## Left-right determination factor 2 (LEFTY2), Homo sapiens

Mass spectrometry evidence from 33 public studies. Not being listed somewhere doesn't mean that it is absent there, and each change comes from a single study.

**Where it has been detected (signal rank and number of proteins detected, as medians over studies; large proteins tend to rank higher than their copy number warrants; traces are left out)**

  lens capsule — no. 120 of 680 (2 studies, 81 to 170)
  vitreous humor — no. 290 of 640 (1 study)
  hESC-derived organoids — no. 1200 of 7200 (1 study)
  seminal plasma — no. 410 of 780 (1 study)
  semen — no. 750 of 1800 (1 study)
  aqueous humor — no. 710 of 1500 (2 studies, 560 to 860)
  anterior lens capsule — no. 1400 of 5500 (1 study)
  kidney organoids — no. 1300 of 4200 (1 study)
  amniotic fluid — no. 900 of 1800 (1 study)
  induced hepatocytes — no. 2000 of 5900 (1 study)
  carotid atherosclerotic plaque — no. 1900 of 4400 (1 study)
  infrarenal aorta — no. 1400 of 2300 (1 study)
  thoracic aorta — no. 2400 of 6800 (1 study)
  LGG275 astrocytoma cells — no. 2500 of 5300 (1 study)
  trophectoderm-like cells — no. 3200 of 8600 (1 study)
  iPSC-derived cardiomyocytes — no. 3800 of 11000 (1 study)
  occipital artery — no. 2400 of 4200 (1 study)
  embryoid bodies — no. 3600 of 9000 (1 study)
  temporal artery — no. 2500 of 4200 (1 study)
  iPSC-derived cardiac cells — no. 3800 of 6800 (1 study)
  induced pluripotent stem cells — no. 4000 of 7100 (2 studies, 2900 to 5200)
  embryonic stem cells — no. 4700 of 9000 (1 study)
  foreskin fibroblasts — no. 5100 of 9000 (1 study)

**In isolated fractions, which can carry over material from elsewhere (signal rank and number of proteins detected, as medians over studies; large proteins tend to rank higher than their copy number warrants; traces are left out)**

  induced pluripotent stem cells, culture medium — no. 160 of 1600 (1 study)
  iPSC-derived cardiomyocytes, culture medium — no. 180 of 1500 (1 study)
  iPSC-derived astrocytes, extracellular vesicles (Homo sapiens with JC polyomavirus) — no. 640 of 3600 (1 study)
  iPSC-derived astrocytes, extracellular vesicles — no. 720 of 3600 (1 study)
  amniotic fluid, extracellular vesicles — no. 770 of 4100 (2 studies, 730 to 810)

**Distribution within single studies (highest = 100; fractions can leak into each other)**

  embryoid bodies 100, embryonic stem cells 59, foreskin fibroblasts 53
  embryonic stem cells 100, embryoid bodies 47, foreskin fibroblasts 40

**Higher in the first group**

  embryoid bodies differentiated from human H9 embryonic stem cells vs human H9 embryonic stem cells | embryoid body differentiation vs undifferentiated stem cells | 1.6x (n=3)
  induced hepatocytes differentiated from human iPSCs in culture vs human induced pluripotent stem cells | induced hepatocytes vs iPSCs, both control | 1.8x (n=5)
  human iPSC-derived cardiomyocytes | day 60 vs day 5 of maturation, wild type | quantified only in WT day 60 flat (n=3)
  human iPSC-derived cardiomyocytes | day 60 vs day 5 of maturation, cTnC D65A mutant | quantified only in D65A day 60 flat (n=3)
  human Ff-I01 iPSCs differentiated into hepatocyte-like cells in 2D culture | day 4 of differentiation vs day 0 iPSCs | 49x (n=2)
  human Ff-I01 iPSCs differentiated into hepatocyte-like cells in 2D culture | day 7 of differentiation vs day 0 iPSCs | 38x (n=3)
  human Ff-I01 iPSCs differentiated into hepatocyte-like cells in 2D culture | day 9 of differentiation vs day 0 iPSCs | 21x (n=3)
  human Ff-I01 iPSCs differentiated into hepatocyte-like cells in 2D culture | day 11 of differentiation vs day 0 iPSCs | 17x (n=3); this study has 3 more such comparisons
  iPSC-derived human kidney organoids, cellular fraction | day 18 vs day 14 of differentiation | quantified only in day 18 (n=3)
  laser-microdissected cells from formalin-fixed prostate tissue of a patient with signet ring cell carcinoma | signet ring carcinoma cells vs non-cancerous epithelial cells | 6.9x (n=3)
  human ReNcell neural stem cells differentiated into neurons | day 3 vs day 0 of neuronal induction, 2D culture | 9.7x (n=2)
  human ReNcell neural stem cells differentiated into neurons | day 8 vs day 0 of neuronal induction, 2D culture | 6.2x (n=2)
  human ReNcell neural stem cells differentiated into neurons | day 18 vs day 0 of neuronal induction, 2D culture | 3.4x (n=2)
  human ReNcell neural stem cells differentiated into neurons | day 3 vs day 0 of neuronal induction, 3D culture | 2.8x (n=2); this study has 2 more such comparisons

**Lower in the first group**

  embryoid bodies differentiated from human HS980 embryonic stem cells vs human HS980 embryonic stem cells | embryoid body differentiation vs undifferentiated stem cells | 2.2x (n=3)
  H9 human embryonic stem cells differentiating into induced neurons by NGN2 induction | day 1 vs day 0 of neuronal differentiation | 7x (n=2)
  H9 human embryonic stem cells differentiating into induced neurons by NGN2 induction | day 2 vs day 0 of neuronal differentiation | 20x (n=2)
  H9 human embryonic stem cells differentiating into induced neurons by NGN2 induction | day 4 vs day 0 of neuronal differentiation | 10x (n=2)
  H9 human embryonic stem cells differentiating into induced neurons by NGN2 induction | day 6 vs day 0 of neuronal differentiation | 8.6x (n=2); this study has 3 more such comparisons
  pancreatic cells differentiated in vitro from human embryonic stem cell line HUES8 | day 59 duct-like organoids vs day 13 pancreatic progenitors | 1.9x (n=3)
  human naive pluripotent stem cells differentiated in 2D culture toward trophectoderm | 2% DMSO vs N2B27 medium without DMSO | 2.1x

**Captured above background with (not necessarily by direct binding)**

  human cerebrospinal fluid peptides in the flow-through of mixed-mode anion exchange glycopeptide enrichment | nanoparticle set A enrichment vs no nanoparticles | quantified only in Nanoparticle A (n=2)

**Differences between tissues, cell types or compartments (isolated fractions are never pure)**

  Homo sapiens | foreskin fibroblasts vs HS980 embryonic stem cells | 2.5x lower (n=3)